DNAJA3 DnaJ heat shock protein family (Hsp40) member A3, Sus scrofa

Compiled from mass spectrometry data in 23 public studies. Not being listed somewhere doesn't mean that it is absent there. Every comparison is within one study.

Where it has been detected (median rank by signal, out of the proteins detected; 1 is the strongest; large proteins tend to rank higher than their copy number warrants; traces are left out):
- oocytes  rank 390 of 1700 (1 study)
- anterior pituitary cells  rank 990 of 6400 (1 study)
- heart  rank 660 of 2400 (1 study)
- right ventricle  rank 1200 of 5000 (1 study)
- liver  rank 1300 of 5600 (1 study)
- pancreatic ductal organoids  rank 1700 of 8300 (1 study)
- left ventricle  rank 1300 of 5000 (1 study)
- left atrium  rank 1400 of 5200 (1 study)
- right atrium  rank 1400 of 5200 (1 study)
- heart left ventricle  rank 1200 of 3500 (1 study)
- heart  rank 790 of 1400 (1 study)
- granulosa cells  rank 1300 of 3700 (2 studies, 1200 to 1400)
- skeletal muscle  rank 1300 of 3000 (1 study)
- cerebral cortex  rank 1600 of 4600 (1 study)
- sperm  rank 1000 of 1800 (1 study)
- sperm  rank 1000 of 1700 (1 study)
- caudate nucleus  rank 2000 of 5100 (1 study)
- pancreas  rank 2400 of 6500 (2 studies, 1900 to 2900)
- pituitary gland  rank 2400 of 6400 (1 study)
- kidney  rank 1800 of 3300 (1 study)
- longissimus dorsi muscle  rank 2200 of 5100 (1 study)
- lung  rank 2500 of 6100 (1 study)
- cecum  rank 2000 of 3500 (1 study)
- jejunum  rank 2000 of 3500 (1 study)
- proximal colon  rank 2100 of 3500 (1 study)
- distal colon  rank 2200 of 3200 (1 study)
- lung  rank 2700 of 4600 (1 study)
- endometrium  rank 3000 of 5100 (1 study)

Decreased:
- Duchenne muscular dystrophy model (DMD exon 52 deletion) vs wild type [skeletal muscle (tibialis cranialis) of 3.5-month-old pigs]: 1.9× (n=3)